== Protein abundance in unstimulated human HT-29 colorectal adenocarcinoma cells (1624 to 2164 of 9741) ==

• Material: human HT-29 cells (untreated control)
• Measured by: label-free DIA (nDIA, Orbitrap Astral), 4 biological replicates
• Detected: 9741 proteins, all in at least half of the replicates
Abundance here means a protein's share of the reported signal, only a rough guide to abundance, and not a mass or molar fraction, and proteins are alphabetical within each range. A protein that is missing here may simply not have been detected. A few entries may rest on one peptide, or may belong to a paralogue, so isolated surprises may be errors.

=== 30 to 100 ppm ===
Gene	Protein name
AACS	Acetoacetyl-CoA synthetase
AARSD1	Alanyl-tRNA editing protein Aarsd1
AASDHPPT	L-aminoadipate-semialdehyde dehydrogenase-phosphopantetheinyl transferase
ABCF2	ATP-binding cassette sub-family F member 2
ABCF3	ATP-binding cassette sub-family F member 3
ABHD11	sn-1-specific diacylglycerol lipase ABHD11
ABHD12	Lysophosphatidylserine lipase ABHD12
ACSF2	Medium-chain acyl-CoA ligase ACSF2, mitochondrial
ACSL4	Long-chain-fatty-acid--CoA ligase 4
ACTR3B	Actin-related protein 3B
ACYP1	Acylphosphatase-1
ADAP2	Arf-GAP with dual PH domain-containing protein 2
ADD3	Gamma-adducin
ADGB	Androglobin
ADI1	Acireductone dioxygenase
ADPRS	ADP-ribosylhydrolase ARH3
AGL	Glycogen debranching enzyme
AGR3	Anterior gradient protein 3
AKR1C3	Aldo-keto reductase family 1 member C3
ALAD	Delta-aminolevulinic acid dehydratase
ALDH16A1	Aldehyde dehydrogenase family 16 member A1
ALDH1A2	Retinal dehydrogenase 2
ALDH1B1	Aldehyde dehydrogenase X, mitochondrial
ALDH3A2	Aldehyde dehydrogenase family 3 member A2
ALG5	Dolichyl-phosphate beta-glucosyltransferase
ANXA10	Annexin A10
AP1M1	AP-1 complex subunit mu-1
AP1M2	AP-1 complex subunit mu-2
AP1S1	AP-1 complex subunit sigma-1A
AP2S1	AP-2 complex subunit sigma
AP3M1	AP-3 complex subunit mu-1
APIP	Methylthioribulose-1-phosphate dehydratase
APOL4	Apolipoprotein L4
ARFGAP2	ADP-ribosylation factor GTPase-activating protein 2
ARFGEF1	Brefeldin A-inhibited guanine nucleotide-exchange protein 1
ARHGDIB	Rho GDP-dissociation inhibitor 2
ARHGEF2	Rho guanine nucleotide exchange factor 2
ARL8A	ADP-ribosylation factor-like protein 8A
ARL8B	ADP-ribosylation factor-like protein 8B
ARMT1	Damage-control phosphatase ARMT1
ARPIN	Arpin
ASS1	Argininosuccinate synthase
ATG3	Ubiquitin-like-conjugating enzyme ATG3
ATP5MJ	ATP synthase F(0) complex subunit j, mitochondrial
ATP6AP1	V-type proton ATPase subunit S1
ATP6V0A1	V-type proton ATPase 116 kDa subunit a 1
ATP6V0C	V-type proton ATPase 16 kDa proteolipid subunit c
ATP6V1B1	V-type proton ATPase subunit B, kidney isoform
ATP6V1E1	V-type proton ATPase subunit E 1
ATP6V1H	V-type proton ATPase subunit H
AUH	Methylglutaconyl-CoA hydratase, mitochondrial
BCAS2	Pre-mRNA-splicing factor SPF27
BCAT2	Branched-chain-amino-acid aminotransferase, mitochondrial
BCCIP	BRCA2 and CDKN1A-interacting protein
BID	BH3-interacting domain death agonist
BOLA2	BolA-like protein 2
BOP1	Ribosome biogenesis protein BOP1
BPNT2	Golgi-resident adenosine 3',5'-bisphosphate 3'-phosphatase
BTF3L4	Transcription factor BTF3 homolog 4
BUD31	Protein BUD31 homolog
CAMK2G	Calcium/calmodulin-dependent protein kinase type II subunit gamma
CARM1	Histone-arginine methyltransferase CARM1
CASP6	Caspase-6
CCDC124	Coiled-coil domain-containing protein 124
CD151	CD151 antigen
CDC5L	Cell division cycle 5-like protein
CDK2	Cyclin-dependent kinase 2
CERS2	Ceramide synthase 2
CGN	Cingulin
CHD3	Chromodomain-helicase-DNA-binding protein 3
CHERP	Calcium homeostasis endoplasmic reticulum protein
CHORDC1	Cysteine and histidine-rich domain-containing protein 1
CHTOP	Chromatin target of PRMT1 protein
CKAP4	Cytoskeleton-associated protein 4
CLPTM1	Putative lipid scramblase CLPTM1
CLUH	Clustered mitochondria protein homolog
CMAS	N-acylneuraminate cytidylyltransferase
CNOT9	CCR4-NOT transcription complex subunit 9
COASY	Bifunctional coenzyme A synthase
COG6	Conserved oligomeric Golgi complex subunit 6
COL12A1	Collagen alpha-1(XII) chain
COLGALT1	Procollagen galactosyltransferase 1
COPS2	COP9 signalosome complex subunit 2
COPS3	COP9 signalosome complex subunit 3
COPS5	COP9 signalosome complex subunit 5
COPS6	COP9 signalosome complex subunit 6
COPS8	COP9 signalosome complex subunit 8
COX6B1	Cytochrome c oxidase subunit 6B1
COX7A2	Cytochrome c oxidase subunit 7A2, mitochondrial
COX7A2L	Cytochrome c oxidase subunit 7A2-like, mitochondrial
COX7C	Cytochrome c oxidase subunit 7C, mitochondrial
CPSF3	Cleavage and polyadenylation specificity factor subunit 3
CPSF7	Cleavage and polyadenylation specificity factor subunit 7
CPT1A	Carnitine O-palmitoyltransferase 1, liver isoform
CRAT	Carnitine O-acetyltransferase
CRYBG1	Beta/gamma crystallin domain-containing protein 1
CSK	Tyrosine-protein kinase CSK
CSNK1A1	Casein kinase I isoform alpha
CSTF1	Cleavage stimulation factor subunit 1
CSTF2T	Cleavage stimulation factor subunit 2 tau variant
CSTF3	Cleavage stimulation factor subunit 3
CTPS2	CTP synthase 2
CUL3	Cullin-3
CUL4B	Cullin-4B
CYB5R1	NADH-cytochrome b5 reductase 1
CZIB	CXXC motif containing zinc binding protein
DARS2	Aspartate--tRNA ligase, mitochondrial
DCK	Deoxycytidine kinase
DCTN1	Dynactin subunit 1
DCXR	L-xylulose reductase
DDX19A	ATP-dependent RNA helicase DDX19A
DDX23	Probable ATP-dependent RNA helicase DDX23
DDX60	Probable ATP-dependent RNA helicase DDX60
DERA	Deoxyribose-phosphate aldolase
DFFA	DNA fragmentation factor subunit alpha
DHFR2	Dihydrofolate reductase 2, mitochondrial
DHRS7	Dehydrogenase/reductase SDR family member 7
DNAAF5	Dynein axonemal assembly factor 5
DNAJA3	DnaJ homolog subfamily A member 3, mitochondrial
DNAJC10	DnaJ homolog subfamily C member 10
DNAJC3	DnaJ homolog subfamily C member 3
DNAJC8	DnaJ homolog subfamily C member 8
DNASE2	Deoxyribonuclease-2-alpha
DNPH1	5-hydroxymethyl-dUMP N-hydrolase
DSG2	Desmoglein-2
DYNC1I2	Cytoplasmic dynein 1 intermediate chain 2
DYNC1LI1	Cytoplasmic dynein 1 light intermediate chain 1
ECHDC1	Ethylmalonyl-CoA decarboxylase
EDC4	Enhancer of mRNA-decapping protein 4
EEF1A2	Elongation factor 1-alpha 2
EIF1AX	Eukaryotic translation initiation factor 1A, X-chromosomal
EIF2B1	Translation initiation factor eIF2B subunit alpha
EIF2B3	Translation initiation factor eIF2B subunit gamma
EIF2B4	Translation initiation factor eIF2B subunit delta
ELAC2	Zinc phosphodiesterase ELAC protein 2
ELP3	Elongator complex protein 3
EMC1	ER membrane protein complex subunit 1
EMC2	ER membrane protein complex subunit 2
EML2	Echinoderm microtubule-associated protein-like 2
EML6	Echinoderm microtubule-associated protein-like 6
ENAH	Protein enabled homolog
ENOPH1	Enolase-phosphatase E1
EPHA2	Ephrin type-A receptor 2
EPS8L1	Epidermal growth factor receptor kinase substrate 8-like protein 1
EPS8L3	Epidermal growth factor receptor kinase substrate 8-like protein 3
EXOSC3	Exosome complex component RRP40
EXOSC4	Exosome complex component RRP41
EXOSC8	Exosome complex component RRP43
EXOSC9	Exosome complex component RRP45
FAF1	FAS-associated factor 1
FAF2	FAS-associated factor 2
FAHD1	Oxaloacetate tautomerase FAHD1, mitochondrial
FAM124A	Protein FAM124A
FAM162A	Protein FAM162A
FAM50A	Protein FAM50A
FAR1	Fatty acyl-CoA reductase 1
FBP1	Fructose-1,6-bisphosphatase 1
FER1L4	Fer-1-like protein 4
FIP1L1	Pre-mRNA 3'-end-processing factor FIP1
FKBP10	Peptidyl-prolyl cis-trans isomerase FKBP10
FKBP11	Peptidyl-prolyl cis-trans isomerase FKBP11
FLOT1	Flotillin-1
FLOT2	Flotillin-2
FTSJ3	pre-rRNA 2'-O-ribose RNA methyltransferase FTSJ3
GADD45GIP1	Large ribosomal subunit protein mL64
GALK1	Galactokinase
GALNT7	N-acetylgalactosaminyltransferase 7
GAPVD1	GTPase-activating protein and VPS9 domain-containing protein 1
GATAD2B	Transcriptional repressor p66-beta
GATD3	Glutamine amidotransferase-like class 1 domain-containing protein 3, mitochondrial
GCA	Grancalcin
GCHFR	GTP cyclohydrolase 1 feedback regulatory protein
GCLM	Glutamate--cysteine ligase regulatory subunit
GGH	Gamma-glutamyl hydrolase
GLB1	Beta-galactosidase
GLRX	Glutaredoxin-1
GLS	Glutaminase kidney isoform, mitochondrial
GNA11	Guanine nucleotide-binding protein subunit alpha-11
GNAI3	Guanine nucleotide-binding protein G(i) subunit alpha-3
GOLT1B	Vesicle transport protein GOT1B
GORASP2	Golgi reassembly-stacking protein 2
GPS1	COP9 signalosome complex subunit 1
GPX1	Glutathione peroxidase 1
GRWD1	Glutamate-rich WD repeat-containing protein 1
GTF2B	Transcription initiation factor IIB
GTF2F2	General transcription factor IIF subunit 2
GTPBP4	GTP-binding protein 4
GYS1	Glycogen [starch] synthase, muscle
HAGH	Hydroxyacylglutathione hydrolase, mitochondrial
HDAC6	Protein deacetylase HDAC6
HDDC2	5'-deoxynucleotidase HDDC2
HERC4	Probable E3 ubiquitin-protein ligase HERC4
HEXA	Beta-hexosaminidase subunit alpha
HINT1	Adenosine 5'-monophosphoramidase HINT1
HINT2	Adenosine 5'-monophosphoramidase HINT2
HLA-B	HLA class I histocompatibility antigen, B alpha chain
HMOX2	Heme oxygenase 2
HNRNPH2	Heterogeneous nuclear ribonucleoprotein H2
HNRNPLL	Heterogeneous nuclear ribonucleoprotein L-like
HPDL	4-hydroxyphenylpyruvate dioxygenase-like protein
HS3ST3B1	Heparan sulfate glucosamine 3-O-sulfotransferase 3B1
HSPA14	Heat shock 70 kDa protein 14
HTT	Huntingtin
IDH3B	Isocitrate dehydrogenase [NAD] subunit beta, mitochondrial
IGBP1	Immunoglobulin-binding protein 1
ILK	Scaffold protein ILK
IMP4	U3 small nucleolar ribonucleoprotein protein IMP4
IMPDH1	Inosine-5'-monophosphate dehydrogenase 1
INF2	Inverted formin-2
IQGAP2	Ras GTPase-activating-like protein IQGAP2
IRF2BP2	Interferon regulatory factor 2-binding protein 2
IST1	IST1 homolog
ITGAV	Integrin alpha-V
ITPR3	Inositol 1,4,5-trisphosphate-gated calcium channel ITPR3
KDM1A	Lysine-specific histone demethylase 1A
KLC2	Kinesin light chain 2
KPNA1	Importin subunit alpha-5
KPNA4	Importin subunit alpha-3
KRAS	GTPase KRas
KRT13	Keratin, type I cytoskeletal 13
KRT20	Keratin, type I cytoskeletal 20
KRTCAP2	Dolichyl-diphosphooligosaccharide--protein glycosyltransferase subunit KCP2
KTN1	Kinectin
LAMTOR5	Ragulator complex protein LAMTOR5
LANCL1	Glutathione S-transferase LANCL1
LANCL2	LanC-like protein 2
LETM1	Mitochondrial proton/calcium exchanger protein
LGALS1	Galectin-1
LGALS4	Galectin-4
LIG1	DNA ligase 1
LIG3	DNA ligase 3
LIN7A	Protein lin-7 homolog A
LNPEP	Leucyl-cystinyl aminopeptidase
LPCAT2	Lysophosphatidylcholine acyltransferase 2
LRBA	Lipopolysaccharide-responsive and beige-like anchor protein
LRPAP1	Alpha-2-macroglobulin receptor-associated protein
LRRC57	Leucine-rich repeat-containing protein 57
LSG1	Large subunit GTPase 1 homolog
LZIC	Protein LZIC
MAGED2	Melanoma-associated antigen D2
MAGT1	Dolichyl-diphosphooligosaccharide--protein glycosyltransferase subunit MAGT1
MAIP1	m-AAA protease-interacting protein 1, mitochondrial
MAOA	Amine oxidase [flavin-containing] A
MAP2K1	Dual specificity mitogen-activated protein kinase kinase 1
MAPK3	Mitogen-activated protein kinase 3
MBNL1	Muscleblind-like protein 1
MECP2	Methyl-CpG-binding protein 2
METAP2	Methionine aminopeptidase 2
MGST3	Glutathione S-transferase 3, mitochondrial
MMUT	Methylmalonyl-CoA mutase, mitochondrial
MOV10	Helicase MOV-10
MPDU1	Mannose-P-dolichol utilization defect 1 protein
MRPL15	Large ribosomal subunit protein uL15m
MRPL16	Large ribosomal subunit protein uL16m
MRPL18	Large ribosomal subunit protein uL18m
MRPL2	Large ribosomal subunit protein uL2m
MRPL20	Large ribosomal subunit protein bL20m
MRPL34	Large ribosomal subunit protein bL34m
MRPL37	Large ribosomal subunit protein mL37
MRPL40	Large ribosomal subunit protein mL40
MRPL41	Large ribosomal subunit protein mL41
MRPL43	Large ribosomal subunit protein mL43
MRPL46	Large ribosomal subunit protein mL46
MRPL49	Large ribosomal subunit protein mL49
MRPL50	Large ribosomal subunit protein mL50
MRPL58	Large ribosomal subunit protein mL62
MRPL9	Large ribosomal subunit protein bL9m
MRPS10	Small ribosomal subunit protein uS10m
MRPS15	Small ribosomal subunit protein uS15m
MRPS16	Small ribosomal subunit protein bS16m
MRPS17	Small ribosomal subunit protein uS17m
MRPS28	Small ribosomal subunit protein bS1m
MRPS9	Small ribosomal subunit protein uS9m
MT-ATP6	ATP synthase F(0) complex subunit a
MTA2	Metastasis-associated protein MTA2
MTHFD1L	Monofunctional C1-tetrahydrofolate synthase, mitochondrial
MTREX	Exosome RNA helicase MTR4
MUC5AC	Mucin-5AC
MYOF	Myoferlin
NAE1	NEDD8-activating enzyme E1 regulatory subunit
NAPG	Gamma-soluble NSF attachment protein
NCEH1	Neutral cholesterol ester hydrolase 1
NCLN	BOS complex subunit NCLN
NDUFA10	NADH dehydrogenase [ubiquinone] 1 alpha subcomplex subunit 10, mitochondrial
NDUFA13	NADH dehydrogenase [ubiquinone] 1 alpha subcomplex subunit 13
NDUFAB1	Acyl carrier protein, mitochondrial
NDUFB11	NADH dehydrogenase [ubiquinone] 1 beta subcomplex subunit 11, mitochondrial
NDUFB3	NADH dehydrogenase [ubiquinone] 1 beta subcomplex subunit 3
NDUFB4	NADH dehydrogenase [ubiquinone] 1 beta subcomplex subunit 4
NDUFS5	NADH dehydrogenase [ubiquinone] iron-sulfur protein 5
NEDD4L	E3 ubiquitin-protein ligase NEDD4-like
NEDD8	Ubiquitin-like protein NEDD8
NELFB	Negative elongation factor B
NFS1	Cysteine desulfurase
NFU1	NFU1 iron-sulfur cluster scaffold homolog, mitochondrial
NHP2	H/ACA ribonucleoprotein complex subunit 2
NIP7	60S ribosome subunit biogenesis protein NIP7 homolog
NIPSNAP3A	Protein NipSnap homolog 3A
NNMT	Nicotinamide N-methyltransferase
NNT	NAD(P) transhydrogenase, mitochondrial
NOSIP	Nitric oxide synthase-interacting protein
NPC2	NPC intracellular cholesterol transporter 2
NRDC	Nardilysin
NT5C2	Cytosolic purine 5'-nucleotidase
NTPCR	Cancer-related nucleoside-triphosphatase
NUCB1	Nucleobindin-1
NUDCD1	NudC domain-containing protein 1
NUDCD2	NudC domain-containing protein 2
NUMB	Protein numb homolog
NUP133	Nuclear pore complex protein Nup133
NUP155	Nuclear pore complex protein Nup155
NUP160	Nuclear pore complex protein Nup160
NUP210	Nuclear pore membrane glycoprotein 210
NUP214	Nuclear pore complex protein Nup214
NUP54	Nucleoporin p54
NUP62	Nuclear pore glycoprotein p62
NUP88	Nuclear pore complex protein Nup88
NXN	Nucleoredoxin
OGA	Protein O-GlcNAcase
OSGEP	tRNA N6-adenosine threonylcarbamoyltransferase
OTUD6B	Deubiquitinase OTUD6B
PAAF1	Proteasomal ATPase-associated factor 1
PARVA	Alpha-parvin
PCYOX1	Prenylcysteine oxidase 1
PCYT1B	Choline-phosphate cytidylyltransferase B
PCYT2	Ethanolamine-phosphate cytidylyltransferase
PDS5A	Sister chromatid cohesion protein PDS5 homolog A
PDS5B	Sister chromatid cohesion protein PDS5 homolog B
PDXDC1	Pyridoxal-dependent decarboxylase domain-containing protein 1
PELP1	Proline-, glutamic acid- and leucine-rich protein 1
PFAS	Phosphoribosylformylglycinamidine synthase
PGM2	Phosphopentomutase
PGM3	Phosphoacetylglucosamine mutase
PGP	Glycerol-3-phosphate phosphatase
PIGT	GPI-anchor transamidase component PIGT
PIH1D1	PIH1 domain-containing protein 1
PITRM1	Presequence protease, mitochondrial
PKP3	Plakophilin-3
PLCB3	1-phosphatidylinositol 4,5-bisphosphate phosphodiesterase beta-3
PLEKHF1	Pleckstrin homology domain-containing family F member 1
PLOD2	Procollagen-lysine,2-oxoglutarate 5-dioxygenase 2
PLS1	Plastin-1
PODXL	Podocalyxin
POLD1	DNA polymerase delta catalytic subunit
POLDIP2	Polymerase delta-interacting protein 2
POLDIP3	Polymerase delta-interacting protein 3
POLR1C	DNA-directed RNA polymerases I and III subunit RPAC1
POLR1D	DNA-directed RNA polymerases I and III subunit RPAC2
POLR2C	DNA-directed RNA polymerase II subunit RPB3
POLR2J	DNA-directed RNA polymerase II subunit RPB11-a
PON2	Serum paraoxonase/arylesterase 2
POP1	Ribonucleases P/MRP protein subunit POP1
PPCS	Phosphopantothenate--cysteine ligase
PPIE	Peptidyl-prolyl cis-trans isomerase E
PPP1R10	Serine/threonine-protein phosphatase 1 regulatory subunit 10
PPP1R12A	Protein phosphatase 1 regulatory subunit 12A
PPP2R5C	Serine/threonine-protein phosphatase 2A 56 kDa regulatory subunit gamma isoform
PPP3CB	Serine/threonine-protein phosphatase 2B catalytic subunit beta isoform
PPP4C	Serine/threonine-protein phosphatase 4 catalytic subunit
PPT1	Palmitoyl-protein thioesterase 1
PQBP1	Polyglutamine-binding protein 1
PRKACB	cAMP-dependent protein kinase catalytic subunit beta
PRKAG1	5'-AMP-activated protein kinase subunit gamma-1
PRKRA	Interferon-inducible double-stranded RNA-dependent protein kinase activator A
PRPF3	U4/U6 small nuclear ribonucleoprotein Prp3
PRPF38B	Pre-mRNA-splicing factor 38B
PRPF4	U4/U6 small nuclear ribonucleoprotein Prp4
PRPS1	Ribose-phosphate pyrophosphokinase 1
PRPSAP1	Phosphoribosyl pyrophosphate synthase-associated protein 1
PRPSAP2	Phosphoribosyl pyrophosphate synthase-associated protein 2
PRRC2A	Protein PRRC2A
PRXL2A	Peroxiredoxin-like 2A
PSMG2	Proteasome assembly chaperone 2
PTBP3	Polypyrimidine tract-binding protein 3
PTCD3	Small ribosomal subunit protein mS39
PTGES2	Prostaglandin E synthase 2
PTK2	Focal adhesion kinase 1
PTK7	Inactive tyrosine-protein kinase 7
PTMS	Parathymosin
PTPN11	Tyrosine-protein phosphatase non-receptor type 11
PTRHD1	Putative peptidyl-tRNA hydrolase PTRHD1
PURA	Transcriptional activator protein Pur-alpha
PUS1	Pseudouridylate synthase 1 homolog
PUS7	Pseudouridylate synthase 7 homolog
PYCARD	Apoptosis-associated speck-like protein containing a CARD
PYCR2	Pyrroline-5-carboxylate reductase 2
PYCR3	Pyrroline-5-carboxylate reductase 3
PYGL	Glycogen phosphorylase, liver form
QDPR	Dihydropteridine reductase
QNG1	Queuosine 5'-phosphate N-glycosylase/hydrolase
RAB18	Ras-related protein Rab-18
RAB22A	Ras-related protein Rab-22A
RAB8A	Ras-related protein Rab-8A
RAD21	Double-strand-break repair protein rad21 homolog
RAE1	mRNA export factor RAE1
RALB	Ras-related protein Ral-B
RANBP2	E3 SUMO-protein ligase RanBP2
RANBP3	Ran-binding protein 3
RAP1GDS1	Rap1 GTPase-GDP dissociation stimulator 1
RAVER1	Ribonucleoprotein PTB-binding 1
RBM10	RNA-binding protein 10
RBM17	Splicing factor 45
RBM4	RNA-binding protein 4
RBM42	RNA-binding protein 42
RCN2	Reticulocalbin-2
RDH13	Retinol dehydrogenase 13
RECQL	ATP-dependent DNA helicase Q1
RELA	Transcription factor p65
RFC3	Replication factor C subunit 3
RFC5	Replication factor C subunit 5
RGPD8	RANBP2-like and GRIP domain-containing protein 8
RHOG	Rho-related GTP-binding protein RhoG
RIDA	2-iminobutanoate/2-iminopropanoate deaminase
RMDN1	Regulator of microtubule dynamics protein 1
RNASET2	Ribonuclease T2
RNF213	E3 ubiquitin-protein ligase RNF213
RNMT	mRNA cap guanine-N(7) methyltransferase
RPA3	Replication protein A 14 kDa subunit
RPL7L1	Ribosomal protein uL30-like
RPRD1A	Regulation of nuclear pre-mRNA domain-containing protein 1A
RPS6KA3	Ribosomal protein S6 kinase alpha-3
RRAS	Ras-related protein R-Ras
RRP9	U3 small nucleolar RNA-interacting protein 2
RRS1	Ribosome biogenesis regulatory protein homolog
RTF1	RNA polymerase-associated protein RTF1 homolog
SAP18	Histone deacetylase complex subunit SAP18
SCARB1	Scavenger receptor class B member 1
SCCPDH	Saccharopine dehydrogenase-like oxidoreductase
SCD	Stearoyl-CoA desaturase
SCFD1	Sec1 family domain-containing protein 1
SCO1	Protein SCO1 homolog, mitochondrial
SCRN1	Secernin-1
SDC1	Syndecan-1
SEC16A	Protein transport protein Sec16A
SEC23B	Protein transport protein Sec23B
SEC23IP	SEC23-interacting protein
SEC24D	Protein transport protein Sec24D
SEC61A2	Protein transport protein Sec61 subunit alpha isoform 2
SEC62	Translocation protein SEC62
SEC63	Translocation protein SEC63 homolog
SERPINB9	Serpin B9
SGPL1	Sphingosine-1-phosphate lyase 1
SGTA	Small glutamine-rich tetratricopeptide repeat-containing protein alpha
SH3GLB1	Endophilin-B1
SH3GLB2	Endophilin-B2
SIGMAR1	Sigma non-opioid intracellular receptor 1
SKIC8	Superkiller complex protein 8
SKP1	S-phase kinase-associated protein 1
SLC16A1	Monocarboxylate transporter 1
SLC16A3	Monocarboxylate transporter 4
SLC35B2	Adenosine 3'-phospho 5'-phosphosulfate transporter 1
SLC4A7	Sodium bicarbonate cotransporter 3
SLK	STE20-like serine/threonine-protein kinase
SMAP	Small acidic protein
SMARCA4	SWI/SNF-related matrix-associated actin-dependent regulator of chromatin subfamily A member 4
SMARCB1	SWI/SNF-related matrix-associated actin-dependent regulator of chromatin subfamily B member 1
SMC2	Structural maintenance of chromosomes protein 2
SMC4	Structural maintenance of chromosomes protein 4
SMCHD1	Structural maintenance of chromosomes flexible hinge domain-containing protein 1
SMNDC1	Survival of motor neuron-related-splicing factor 30
SMS	Spermine synthase
SNAP23	Synaptosomal-associated protein 23
SNAP29	Synaptosomal-associated protein 29
SNF8	Vacuolar-sorting protein SNF8
SNX3	Sorting nexin-3
SNX6	Sorting nexin-6
SNX9	Sorting nexin-9
SON	Protein SON
SP140L	Nuclear body protein SP140-like protein
SPINT2	Kunitz-type protease inhibitor 2
SPTLC2	Serine palmitoyltransferase 2
SRA1	Steroid receptor RNA activator 1
ST14	Suppressor of tumorigenicity 14 protein
STAG3	Cohesin subunit SA-3
STAT3	Signal transducer and activator of transcription 3
STUB1	E3 ubiquitin-protein ligase CHIP
STXBP3	Syntaxin-binding protein 3
SULT2B1	Sulfotransferase 2B1
SYAP1	Synapse-associated protein 1
TANGO2	Transport and Golgi organization protein 2 homolog
TAPBP	Tapasin
TBCD	Tubulin-specific chaperone D
TBL2	Transducin beta-like protein 2
TBL3	Transducin beta-like protein 3
TBRG4	FAST kinase domain-containing protein 4
TGOLN2	Trans-Golgi network integral membrane protein 2
THOC3	THO complex subunit 3
THUMPD1	THUMP domain-containing protein 1
THYN1	Thymocyte nuclear protein 1
TIA1	Cytotoxic granule associated RNA binding protein TIA1
TIAL1	Nucleolysin TIAR
TMED2	Transmembrane emp24 domain-containing protein 2
TMED5	Transmembrane emp24 domain-containing protein 5
TMEM126A	Transmembrane protein 126A
TMEM165	Putative divalent cation/proton antiporter TMEM165
TMEM258	Dolichyl-diphosphooligosaccharide--protein glycosyltransferase subunit TMEM258
TMEM43	Transmembrane protein 43
TOM1L1	TOM1-like protein 1
TOMM20	Mitochondrial import receptor subunit TOM20 homolog
TP53	Cellular tumor antigen p53
TP53BP1	TP53-binding protein 1
TPP1	Tripeptidyl-peptidase 1
TRAM1	Translocating chain-associated membrane protein 1
TRAPPC3	Trafficking protein particle complex subunit 3
TRIP10	Cdc42-interacting protein 4
TRIR	Telomerase RNA component interacting RNase
TSG101	Tumor susceptibility gene 101 protein
TSPO	Translocator protein
TTC1	Tetratricopeptide repeat protein 1
TXLNA	Alpha-taxilin
UBE2O	(E3-independent) E2 ubiquitin-conjugating enzyme
UBE2R2	Ubiquitin-conjugating enzyme E2 R2
UBL5	Ubiquitin-like protein 5
UBQLN1	Ubiquilin-1
UBTF	Nucleolar transcription factor 1
UCHL5	Ubiquitin carboxyl-terminal hydrolase isozyme L5
UPF1	Regulator of nonsense transcripts 1
USP39	Ubiquitin carboxyl-terminal hydrolase 39
USP8	Ubiquitin carboxyl-terminal hydrolase 8
UTP14A	U3 small nucleolar RNA-associated protein 14 homolog A
UTP15	U3 small nucleolar RNA-associated protein 15 homolog
VAMP7	Vesicle-associated membrane protein 7
VAMP8	Vesicle-associated membrane protein 8
VIM	Vimentin
VMA21	Vacuolar ATPase assembly integral membrane protein VMA21
VPS25	Vacuolar protein-sorting-associated protein 25
WASF2	Actin-binding protein WASF2
WASH3P/WASH2P	Putative WAS protein family homolog 3
WBP11	WW domain-binding protein 11
WDR11	WD repeat-containing protein 11
XPO7	Exportin-7
XPOT	Exportin-T
YARS2	Tyrosine--tRNA ligase, mitochondrial
YKT6	Synaptobrevin homolog YKT6
YTHDF2	YTH domain-containing family protein 2
YY1	Transcriptional repressor protein YY1
ZC3H11A	Zinc finger CCCH domain-containing protein 11A
ZC3H15	Zinc finger CCCH domain-containing protein 15
ZC3HAV1	Zinc finger CCCH-type antiviral protein 1
ZMPSTE24	CAAX prenyl protease 1 homolog
ZNF326	DBIRD complex subunit ZNF326